Proteins in decellularized bovine ovarian cortex extracellular matrix (rows 1–310 of 1865)

Bovine ovarian cortex, the outer ovarian layer that holds the follicles, was stripped of its cells to leave the extracellular matrix. This matrix was prepared as a hydrogel base for building models of female reproductive tissue. Samples of two types, labelled F and L, are combined here.

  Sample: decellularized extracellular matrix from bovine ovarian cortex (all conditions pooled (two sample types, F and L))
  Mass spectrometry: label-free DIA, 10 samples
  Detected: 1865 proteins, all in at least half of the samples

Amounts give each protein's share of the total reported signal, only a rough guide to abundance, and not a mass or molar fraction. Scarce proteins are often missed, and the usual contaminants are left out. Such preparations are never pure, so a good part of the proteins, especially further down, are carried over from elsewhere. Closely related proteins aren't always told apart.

| Rank | Gene | Protein name | Amount (ppm) | Seen in |
| --- | --- | --- | --- | --- |
| 1 | COL1A1 | Collagen alpha-1(I) chain | 250000 | 10/10 |
| 2 | COL1A2 | Collagen alpha-2(I) chain | 130000 | 10/10 |
| 3 | HSPB1 | Heat shock protein beta-1 | 30000 | 10/10 |
| 4 | DPT | Dermatopontin | 27000 | 10/10 |
| 5 | TPM1 | Tropomyosin alpha-1 chain | 26000 | 10/10 |
| 6 | VIM | Vimentin | 25000 | 10/10 |
| 7 | TUBA1D | Tubulin alpha-1D chain | 22000 | 10/10 |
| 8 | H2BC12 | Histone H2B type 1-K | 21000 | 10/10 |
| 9 | BANF1 | Barrier-to-autointegration factor | 19000 | 10/10 |
| 10 | ACTA1 | Actin, alpha skeletal muscle | 16000 | 10/10 |
| 11 | COL6A3 | Collagen type VI alpha 3 chain | 15000 | 10/10 |
| 12 | VCAN | Versican core protein | 13000 | 10/10 |
| 13 | TGM2 | Protein-glutamine gamma-glutamyltransferase 2 | 11000 | 10/10 |
| 14 | TUBB5 | Tubulin beta-5 chain | 9800 | 10/10 |
| 15 | COL6A1 | Collagen type VI alpha 1 chain | 9000 | 10/10 |
| 16 | HBB | Hemoglobin subunit beta | 7400 | 10/10 |
| 17 | MYL6 | Myosin light polypeptide 6 | 7000 | 10/10 |
| 18 | COL12A1 | Collagen alpha-1(XII) chain | 6700 | 10/10 |
| 19 | NID1 | NID1 protein | 6300 | 10/10 |
| 20 | LUM | Lumican | 6200 | 10/10 |
| 21 | TUBB4B | Tubulin beta-4B chain | 5700 | 10/10 |
| 22 | GAPDH | Glyceraldehyde-3-phosphate dehydrogenase | 5600 | 10/10 |
| 23 | FMOD | Fibromodulin | 5500 | 10/10 |
| 24 | ALB | Albumin | 4700 | 10/10 |
| 25 | LMNA | Lamin A/C | 4500 | 10/10 |
| 26 | CILP2 | Cartilage intermediate layer protein 2 | 4400 | 9/10 |
| 27 | TINAGL1 | Tubulointerstitial nephritis antigen like 1 | 4300 | 10/10 |
| 28 | COL6A2 | Collagen type VI alpha 2 chain | 4200 | 10/10 |
| 29 | H3-3A | Histone H3.3 | 4200 | 10/10 |
| 30 | HBA | Hemoglobin subunit alpha | 4100 | 10/10 |
| 31 | ACTB/ACTG1 | Actin, cytoplasmic 1 | 4000 | 10/10 |
| 32 | H1-3/H1-2 | Histone H1.3 | 3700 | 10/10 |
| 33 | COL14A1 | Collagen type XIV alpha 1 chain | 3500 | 10/10 |
| 34 | DES | Desmin | 3400 | 10/10 |
| 35 | MYL9 | Myosin regulatory light polypeptide 9 | 3200 | 10/10 |
| 36 | EMILIN1 | Elastin microfibril interfacer 1 | 3200 | 10/10 |
| 37 | H2AJ | Histone H2A.J | 3000 | 10/10 |
| 38 | OLFML1 | Olfactomedin like 1 | 2900 | 10/10 |
| 39 | CLU | Clusterin | 2800 | 10/10 |
| 40 | NID2 | NID2 protein | 2700 | 10/10 |
| 41 | PLAC9 | Placenta-specific protein 9 | 2600 | 10/10 |
| 42 | EEF1A1 | Elongation factor 1-alpha 1 | 2300 | 10/10 |
| 43 | PRDX4 | Peroxiredoxin-4 | 2300 | 10/10 |
| 44 | PRELP | Prolargin | 2200 | 10/10 |
| 45 | COL5A2 | Collagen type V alpha 2 chain | 2200 | 10/10 |
| 46 | COL4A3 | Collagen alpha-3(IV) chain | 2200 | 10/10 |
| 47 | TUBA4A | Tubulin alpha-4A chain | 2100 | 10/10 |
| 48 | OGN | Mimecan | 2100 | 10/10 |
| 49 | FLNA | Filamin A | 2100 | 10/10 |
| 50 | C3 | Complement C3 | 2000 | 10/10 |
| 51 | SFPQ | Splicing factor proline and glutamine rich | 2000 | 10/10 |
| 52 | CTRB1 | CTRB1 protein | 2000 | 10/10 |
| 53 | SEPTIN11 | Septin-11 | 1900 | 10/10 |
| 54 | MFAP4 | Microfibril-associated glycoprotein 4 | 1900 | 10/10 |
| 55 | HSPG2 | Heparan sulfate proteoglycan 2 | 1900 | 10/10 |
| 56 | G3N0V0 | Uncharacterized protein | 1800 | 10/10 |
| 57 | PRDX2 | Peroxiredoxin-2 | 1800 | 10/10 |
| 58 | FGB | Fibrinogen beta chain | 1800 | 10/10 |
| 59 | IGL@ | IGL@ protein | 1700 | 10/10 |
| 60 | TUBB6 | Tubulin beta-6 chain | 1700 | 10/10 |
| 61 | MYH10 | Myosin-10 | 1700 | 10/10 |
| 62 | SEPTIN2 | Septin-2 | 1700 | 10/10 |
| 63 | ATP5F1B | ATP synthase F(1) complex catalytic subunit beta, mitochondrial | 1600 | 10/10 |
| 64 | OLFML3 | Olfactomedin-like protein 3 | 1600 | 10/10 |
| 65 | SERPINH1 | Serpin H1 | 1600 | 10/10 |
| 66 | PKM | Pyruvate kinase | 1600 | 10/10 |
| 67 | PPIA | Peptidyl-prolyl cis-trans isomerase A | 1500 | 10/10 |
| 68 | FGA | Fibrinogen alpha chain | 1400 | 10/10 |
| 69 | H4C9 | Histone H4 | 1400 | 10/10 |
| 70 | MGP | Matrix Gla protein | 1400 | 10/10 |
| 71 | ACTG2 | Actin, gamma-enteric smooth muscle | 1300 | 7/10 |
| 72 | DPYSL2 | Dihydropyrimidinase-related protein 2 | 1300 | 10/10 |
| 73 | PPIB | Peptidyl-prolyl cis-trans isomerase B | 1300 | 10/10 |
| 74 | ANXA5 | Annexin A5 | 1200 | 10/10 |
| 75 | SYCN | Syncollin | 1200 | 10/10 |
| 76 | TGFBI | Transforming growth factor-beta-induced protein ig-h3 | 1200 | 10/10 |
| 77 | COL4A1 | Collagen alpha-1(IV) chain | 1200 | 10/10 |
| 78 | PTP | Lithostathine | 1200 | 9/10 |
| 79 | MYH11 | MYH11 protein | 1200 | 10/10 |
| 80 | DPYSL3 | DPYSL3 protein | 1100 | 10/10 |
| 81 | SEPTIN7 | Septin-7 | 1100 | 10/10 |
| 82 | A0A3Q1LFQ2 | Uncharacterized protein | 1100 | 10/10 |
| 83 | FN1 | Fibronectin | 1100 | 10/10 |
| 84 | COL4A5 | Collagen type IV alpha 5 chain | 1100 | 10/10 |
| 85 | A0A6B9SCV7 | Ig lamda chain variable region | 1100 | 10/10 |
| 86 | MFAP2 | Microfibrillar-associated protein 2 | 1100 | 10/10 |
| 87 | GSN | Gelsolin | 990 | 10/10 |
| 88 | HSPA6 | Heat shock protein family A (Hsp70) member 6 | 960 | 10/10 |
| 89 | VTN | Vitronectin | 960 | 10/10 |
| 90 | LSM8 | U6 snRNA-associated Sm-like protein LSm8 | 950 | 10/10 |
| 91 | HSPA8 | Heat shock cognate 71 kDa protein | 950 | 10/10 |
| 92 | ISYNA1 | Inositol-3-phosphate synthase 1 | 940 | 10/10 |
| 93 | PYCR3 | Pyrroline-5-carboxylate reductase 3 | 940 | 10/10 |
| 94 | HSP90B1 | Endoplasmin | 940 | 10/10 |
| 95 | LOX | Protein-lysine 6-oxidase | 940 | 10/10 |
| 96 | RACK1 | Small ribosomal subunit protein RACK1 | 930 | 10/10 |
| 97 | LMNB1 | LMNB1 protein | 930 | 10/10 |
| 98 | HSPB6 | Heat shock protein beta-6 | 910 | 10/10 |
| 99 | ALDOA | Fructose-bisphosphate aldolase | 890 | 10/10 |
| 100 | KIF12 | Protein AMBP | 850 | 10/10 |
| 101 | GNB2 | Guanine nucleotide-binding protein G(I)/G(S)/G(T) subunit beta-2 | 840 | 10/10 |
| 102 | MYL3 | Myosin light chain 3 | 840 | 10/10 |
| 103 | TPM4 | Tropomyosin 4 | 810 | 10/10 |
| 104 | ASPN | Asporin | 810 | 10/10 |
| 105 | SBSPON | Somatomedin-B and thrombospondin type-1 domain-containing protein | 790 | 10/10 |
| 106 | CFH | Complement factor H | 790 | 10/10 |
| 107 | FGG | Fibrinogen gamma-B chain | 780 | 10/10 |
| 108 | GPX3 | Glutathione peroxidase 3 | 760 | 10/10 |
| 109 | YWHAZ | 14-3-3 protein zeta/delta | 760 | 10/10 |
| 110 | FBLN5 | Fibulin-5 | 750 | 10/10 |
| 111 | BUB3 | Mitotic checkpoint protein BUB3 | 750 | 10/10 |
| 112 | PDIA3 | Protein disulfide-isomerase A3 | 740 | 10/10 |
| 113 | FBLN1 | Fibulin-1 | 740 | 10/10 |
| 114 | COL5A3 | Collagen type V alpha 3 chain | 740 | 9/10 |
| 115 | LAMB2 | Laminin, beta 2 (laminin S) | 710 | 10/10 |
| 116 | HSPA1B/HSPA1A | Heat shock 70 kDa protein 1B | 690 | 10/10 |
| 117 | LAMC1 | Laminin subunit gamma 1 | 690 | 10/10 |
| 118 | ANXA2 | Annexin A2 | 690 | 10/10 |
| 119 | COL18A1 | COL18A1 protein | 680 | 10/10 |
| 120 | A0A3Q1M3L6 | Ig-like domain-containing protein | 680 | 10/10 |
| 121 | PFDN1 | Prefoldin subunit 1 | 670 | 10/10 |
| 122 | GNAS | Guanine nucleotide-binding protein G(s) subunit alpha isoforms short | 670 | 9/10 |
| 123 | SRSF3 | Serine/arginine-rich splicing factor 3 | 650 | 10/10 |
| 124 | CAPZA2 | F-actin-capping protein subunit alpha-2 | 650 | 10/10 |
| 125 | AHNAK | AHNAK nucleoprotein | 630 | 10/10 |
| 126 | SNRPG | Small nuclear ribonucleoprotein G | 630 | 10/10 |
| 127 | ERLIN2 | Erlin-2 | 620 | 10/10 |
| 128 | TUBB2A | Tubulin beta chain | 610 | 10/10 |
| 129 | LTBP4 | Latent transforming growth factor beta binding protein 4 | 610 | 10/10 |
| 130 | HSP90AA1 | Heat shock protein HSP 90-alpha | 610 | 10/10 |
| 131 | PRDX1 | Peroxiredoxin-1 | 600 | 10/10 |
| 132 | PTGES3 | Prostaglandin E synthase 3 | 590 | 10/10 |
| 133 | COL3A1 | Collagen alpha-1(III) chain | 580 | 10/10 |
| 134 | GNB1 | Guanine nucleotide-binding protein G(I)/G(S)/G(T) subunit beta-1 | 580 | 10/10 |
| 135 | COX5A | Cytochrome c oxidase subunit 5A, mitochondrial | 570 | 10/10 |
| 136 | YWHAE | 14-3-3 protein epsilon | 560 | 10/10 |
| 137 | VDAC2 | Non-selective voltage-gated ion channel VDAC2 | 560 | 10/10 |
| 138 | COL4A2 | Collagen alpha-2(IV) chain | 540 | 10/10 |
| 139 | LSM3 | U6 snRNA-associated Sm-like protein LSm3 | 540 | 10/10 |
| 140 | SEPTIN8 | Septin-8 | 530 | 10/10 |
| 141 | P00974 | Pancreatic trypsin inhibitor | 530 | 10/10 |
| 142 | MECP2 | Methyl-CpG-binding protein 2 | 520 | 8/10 |
| 143 | ECM1 | Extracellular matrix protein 1 | 510 | 10/10 |
| 144 | COL15A1 | Collagen type XV alpha 1 chain | 510 | 10/10 |
| 145 | DCN | Decorin | 510 | 10/10 |
| 146 | VWA1 | von Willebrand factor A domain-containing protein 1 | 500 | 10/10 |
| 147 | LOC100847119 | Uncharacterized protein | 500 | 8/10 |
| 148 | VAT1 | Vesicle amine transport 1 | 500 | 10/10 |
| 149 | ASRGL1 | Isoaspartyl peptidase/L-asparaginase | 500 | 10/10 |
| 150 | LMNB2 | Lamin B2 | 490 | 10/10 |
| 151 | LOXL1 | Lysyl oxidase homolog 1 | 490 | 10/10 |
| 152 | LGALS1 | Galectin-1 | 490 | 10/10 |
| 153 | PEBP1 | Phosphatidylethanolamine-binding protein 1 | 480 | 10/10 |
| 154 | APOA1 | Apolipoprotein A-I | 480 | 10/10 |
| 155 | CELA3B | Chymotrypsin-like elastase family, member 3B | 480 | 10/10 |
| 156 | EZR | Ezrin | 480 | 10/10 |
| 157 | SUB1 | Activated RNA polymerase II transcriptional coactivator p15 | 470 | 10/10 |
| 158 | COL16A1 | Collagen type XVI alpha 1 chain | 460 | 10/10 |
| 159 | HSPA5 | Endoplasmic reticulum chaperone BiP | 460 | 10/10 |
| 160 | RPLP2 | Large ribosomal subunit protein P2 | 460 | 10/10 |
| 161 | MAMDC2 | MAM domain containing 2 | 460 | 10/10 |
| 162 | YWHAG | 14-3-3 protein gamma | 460 | 10/10 |
| 163 | EEF1D | Elongation factor 1-delta | 460 | 10/10 |
| 164 | HNRNPM | Heteroous nuclear ribonucleoprotein M | 460 | 10/10 |
| 165 | VCL | Metavinculin | 460 | 10/10 |
| 166 | EEF2 | Elongation factor 2 | 450 | 10/10 |
| 167 | MYLK | Myosin light chain kinase, smooth muscle | 450 | 10/10 |
| 168 | ATP5F1A | ATP synthase F(1) complex subunit alpha, mitochondrial | 450 | 10/10 |
| 169 | H1-0 | Histone H1.0 | 450 | 10/10 |
| 170 | COL5A1 | Collagen type V alpha 1 chain | 450 | 10/10 |
| 171 | MIF | Macrophage migration inhibitory factor | 440 | 10/10 |
| 172 | TUFM | Elongation factor Tu, mitochondrial | 440 | 10/10 |
| 173 | PCBP1 | Poly(rC)-binding protein 1 | 440 | 10/10 |
| 174 | FBN1 | Fibrillin-1 | 430 | 10/10 |
| 175 | LOC107131209 | Uncharacterized protein | 420 | 10/10 |
| 176 | CALM | Calmodulin | 420 | 10/10 |
| 177 | HNRNPH1 | Heteroous nuclear ribonucleoprotein H1 | 410 | 10/10 |
| 178 | ITIH4 | Inter-alpha-trypsin inhibitor heavy chain H4 | 410 | 10/10 |
| 179 | EFEMP1 | EGF containing fibulin extracellular matrix protein 1 | 410 | 10/10 |
| 180 | G5E513 | Ig mu chain C region | 400 | 10/10 |
| 181 | RPSA | Small ribosomal subunit protein uS2 | 400 | 10/10 |
| 182 | HRG | Histidine-rich glycoprotein | 390 | 10/10 |
| 183 | MACROH2A1 | Core histone macro-H2A | 380 | 10/10 |
| 184 | TLN1 | Talin 1 | 380 | 10/10 |
| 185 | EIF4A1 | Eukaryotic initiation factor 4A-I | 380 | 10/10 |
| 186 | COPE | Coatomer subunit epsilon | 380 | 10/10 |
| 187 | SYNM | Synemin | 380 | 10/10 |
| 188 | LPP | LIM domain containing preferred translocation partner in lipoma | 370 | 10/10 |
| 189 | RPS21 | Small ribosomal subunit protein eS21 | 370 | 10/10 |
| 190 | NES | Nestin | 370 | 10/10 |
| 191 | EFEMP2 | EGF containing fibulin extracellular matrix protein 2 | 370 | 10/10 |
| 192 | ACTN1 | Alpha-actinin-1 | 370 | 10/10 |
| 193 | DCTN2 | Dynactin subunit 2 | 360 | 10/10 |
| 194 | HAPLN3 | HAPLN3 protein | 360 | 10/10 |
| 195 | FERMT2 | FERMT2 protein | 360 | 10/10 |
| 196 | PFDN2 | Prefoldin subunit 2 | 360 | 10/10 |
| 197 | HOOK2 | Hook microtubule tethering protein 2 | 360 | 5/10 |
| 198 | LMCD1 | LIM and cysteine-rich domains protein 1 | 360 | 10/10 |
| 199 | HNRNPU | Heterogeneous nuclear ribonucleoprotein U (Scaffold attachment factor A) | 350 | 10/10 |
| 200 | CUTA | Protein CutA | 350 | 10/10 |
| 201 | PRPF19 | Pre-mRNA-processing factor 19 | 350 | 10/10 |
| 202 | MASP2 | Mannan binding lectin serine peptidase 2 | 350 | 10/10 |
| 203 | LAMB1 | Laminin subunit beta 1 | 350 | 10/10 |
| 204 | ILK | Scaffold protein ILK | 350 | 10/10 |
| 205 | CNN1 | Calponin-1 | 350 | 10/10 |
| 206 | HNRNPK | Heterogeneous nuclear ribonucleoprotein K | 350 | 10/10 |
| 207 | ITIH2 | Inter-alpha-trypsin inhibitor heavy chain H2 | 350 | 10/10 |
| 208 | ECSOD | Superoxide dismutase | 350 | 10/10 |
| 209 | TGFB1I1 | Transforming growth factor beta-1-induced transcript 1 protein | 350 | 10/10 |
| 210 | LASP1 | LIM and SH3 domain protein 1 | 350 | 10/10 |
| 211 | PDLIM3 | PDZ and LIM domain protein 3 | 340 | 10/10 |
| 212 | PLG | Plasminogen | 340 | 10/10 |
| 213 | SNRPF | Small nuclear ribonucleoprotein F | 340 | 10/10 |
| 214 | S100A11 | Protein S100 | 330 | 10/10 |
| 215 | ALDH3A2 | Aldehyde dehydrogenase | 330 | 5/10 |
| 216 | FSCN1 | Fascin | 330 | 10/10 |
| 217 | GC | Vitamin D-binding protein | 330 | 10/10 |
| 218 | TAGLN | Transgelin | 320 | 10/10 |
| 219 | COL4A4 | Collagen alpha-4(IV) chain | 320 | 10/10 |
| 220 | LAMA5 | Laminin subunit alpha 5 | 320 | 10/10 |
| 221 | MAP1B | Microtubule associated protein 1B | 320 | 10/10 |
| 222 | AEBP1 | AE binding protein 1 | 310 | 10/10 |
| 223 | CCN5 | Cellular communication network factor 5 | 310 | 10/10 |
| 224 | GPX1 | Glutathione peroxidase 1 | 310 | 10/10 |
| 225 | EEF1B | Elongation factor 1-beta | 310 | 10/10 |
| 226 | KRT18 | KRT18 protein | 310 | 9/10 |
| 227 | POLR2C | DNA-directed RNA polymerase II subunit RPB3 | 300 | 10/10 |
| 228 | LSM7 | LSM7 homolog, U6 small nuclear RNA and mRNA degradation associated | 300 | 10/10 |
| 229 | NPM1 | Nucleophosmin | 300 | 10/10 |
| 230 | SPARC | SPARC | 300 | 9/10 |
| 231 | CAVIN1 | Caveolae associated protein 1 | 300 | 10/10 |
| 232 | PDIA6 | Protein disulfide-isomerase A6 | 290 | 10/10 |
| 233 | S100A4 | Protein S100-A4 | 290 | 10/10 |
| 234 | UQCRC1 | Cytochrome b-c1 complex subunit 1, mitochondrial | 290 | 10/10 |
| 235 | MYH9 | Myosin heavy chain 9 | 290 | 10/10 |
| 236 | SERPINC1 | Antithrombin-III | 290 | 10/10 |
| 237 | MATN2 | MATN2 protein | 290 | 10/10 |
| 238 | ITIH1 | Inter-alpha-trypsin inhibitor heavy chain H1 | 290 | 10/10 |
| 239 | PGK1 | Phosphoglycerate kinase 1 | 280 | 9/10 |
| 240 | RPA3 | Replication protein A3 | 280 | 10/10 |
| 241 | ES1 | Glutamine amidotransferase like class 1 domain containing 3A | 280 | 10/10 |
| 242 | SEPTIN10 | Septin-10 | 280 | 10/10 |
| 243 | G6PD | Glucose-6-phosphate 1-dehydrogenase | 280 | 10/10 |
| 244 | DYNC1I2 | Cytoplasmic dynein 1 intermediate chain 2 | 280 | 10/10 |
| 245 | TKT | Transketolase | 280 | 10/10 |
| 246 | HNRNPA2B1 | Heterogeneous nuclear ribonucleoproteins A2/B1 | 270 | 10/10 |
| 247 | SERPINA3-2/SERPINA3-1 | Serpin A3-2 | 270 | 7/10 |
| 248 | RPS27L | Small ribosomal subunit protein eS27-like | 270 | 10/10 |
| 249 | SPON1 | Spondin-1 | 270 | 10/10 |
| 250 | FHL2 | Four and a half LIM domains protein 2 | 270 | 10/10 |
| 251 | RPS8 | Small ribosomal subunit protein eS8 | 260 | 10/10 |
| 252 | TMOD3 | Tropomodulin 3 | 250 | 10/10 |
| 253 | RTCB | RNA-splicing ligase RtcB homolog | 250 | 10/10 |
| 254 | FHL1 | Four and a half LIM domains 1 | 250 | 10/10 |
| 255 | FAU | Small ribosomal subunit protein eS30 | 250 | 7/10 |
| 256 | MAT2B | Methionine adenosyltransferase 2 subunit beta | 240 | 10/10 |
| 257 | SNRPD3 | Small nuclear ribonucleoprotein Sm D3 | 240 | 10/10 |
| 258 | A0A6B9SF49 | Ig lamda chain variable region | 240 | 10/10 |
| 259 | A0A3Q1LSF0 | Ig-like domain-containing protein | 240 | 10/10 |
| 260 | YWHAQ | 14-3-3 protein theta | 230 | 10/10 |
| 261 | COL4A6 | Collagen type IV alpha 6 chain | 230 | 10/10 |
| 262 | AGRN | Agrin | 230 | 10/10 |
| 263 | CLEC3B | Tetranectin | 230 | 10/10 |
| 264 | FHL3 | Four and a half LIM domains protein 3 | 230 | 10/10 |
| 265 | BRK1 | BRICK1 subunit of SCAR/WAVE actin nucleating complex | 230 | 10/10 |
| 266 | ALDOC | Fructose-bisphosphate aldolase | 230 | 10/10 |
| 267 | TXN | Thioredoxin | 220 | 10/10 |
| 268 | TGFB2 | Transforming growth factor beta-2 proprotein | 220 | 10/10 |
| 269 | IGK | IGK protein | 220 | 10/10 |
| 270 | SPTBN1 | Spectrin beta chain | 220 | 10/10 |
| 271 | ANXA1 | Annexin A1 | 220 | 10/10 |
| 272 | SRSF6 | Serine/arginine-rich splicing factor 6 | 220 | 9/10 |
| 273 | CENPV | CENP-V/GFA domain-containing protein | 220 | 9/10 |
| 274 | LTBP1 | Latent transforming growth factor beta binding protein 1 | 220 | 10/10 |
| 275 | LRRC17 | Leucine rich repeat containing 17 | 220 | 10/10 |
| 276 | PSMB6 | Proteasome subunit beta type-6 | 220 | 10/10 |
| 277 | APOH | Beta-2-glycoprotein 1 | 220 | 10/10 |
| 278 | LSM2 | U6 snRNA-associated Sm-like protein LSm2 | 220 | 10/10 |
| 279 | CFL1 | Cofilin-1 | 210 | 10/10 |
| 280 | PLA2G1B | Phospholipase A2 | 210 | 10/10 |
| 281 | SDHB | Succinate dehydrogenase [ubiquinone] iron-sulfur subunit, mitochondrial | 210 | 10/10 |
| 282 | GPI | Glucose-6-phosphate isomerase | 210 | 6/10 |
| 283 | JCHAIN | Immunoglobulin J chain | 210 | 10/10 |
| 284 | MACROH2A2 | Core histone macro-H2A | 210 | 10/10 |
| 285 | PPP2R1A | Serine/threonine-protein phosphatase 2A 65 kDa regulatory subunit A alpha isoform | 210 | 9/10 |
| 286 | RPL6 | Large ribosomal subunit protein eL6 | 210 | 10/10 |
| 287 | SRSF2 | Serine/arginine-rich splicing factor 2 | 210 | 10/10 |
| 288 | RPL30 | Large ribosomal subunit protein eL30 | 210 | 10/10 |
| 289 | KNG1 | Kininogen-1 | 210 | 10/10 |
| 290 | ACTN4 | Alpha-actinin-4 | 210 | 10/10 |
| 291 | CSRP1 | Cysteine and glycine-rich protein 1 | 210 | 10/10 |
| 292 | CCT8 | T-complex protein 1 subunit theta | 210 | 10/10 |
| 293 | CAPZA1 | F-actin-capping protein subunit alpha-1 | 200 | 10/10 |
| 294 | NONO | Non-POU domain containing octamer binding | 200 | 10/10 |
| 295 | ELOC | Elongin-C | 200 | 10/10 |
| 296 | RUVBL2 | RuvB-like 2 | 200 | 10/10 |
| 297 | HNRPC | Heterogeneous nuclear ribonucleoprotein C (C1/C2) | 200 | 10/10 |
| 298 | ENO1 | Alpha-enolase | 200 | 10/10 |
| 299 | LAMA4 | Laminin subunit alpha 4 | 200 | 10/10 |
| 300 | KHSRP | KH-type splicing regulatory protein | 200 | 10/10 |
| 301 | PRKAR2B | cAMP-dependent protein kinase type II-beta regulatory subunit | 200 | 10/10 |
| 302 | LAMA1 | Laminin subunit alpha 1 | 200 | 10/10 |
| 303 | H1-10 | H1.10 linker histone | 200 | 10/10 |
| 304 | CAMK2D | Calcium/calmodulin-dependent protein kinase type II subunit delta | 200 | 10/10 |
| 305 | RPL14 | Large ribosomal subunit protein eL14 | 200 | 10/10 |
| 306 | HSPA2 | Heat shock-related 70 kDa protein 2 | 200 | 10/10 |
| 307 | HAPLN1 | Hyaluronan and proteoglycan link protein 1 | 200 | 10/10 |
| 308 | CCT5 | CCT-epsilon | 200 | 10/10 |
| 309 | POLR2L | DNA-directed RNA polymerases I, II, and III subunit RPABC5 | 190 | 9/10 |
| 310 | DDX39B | Spliceosome RNA helicase DDX39B | 190 | 10/10 |

Fibrillar collagen I dominates, followed by small matrix proteins such as dermatopontin, lumican and fibromodulin, and by collagen VI and XII chains. Histones, tubulins, vimentin and lamin A/C show that decellularization left some cellular material behind. Haemoglobin and albumin point to residual blood.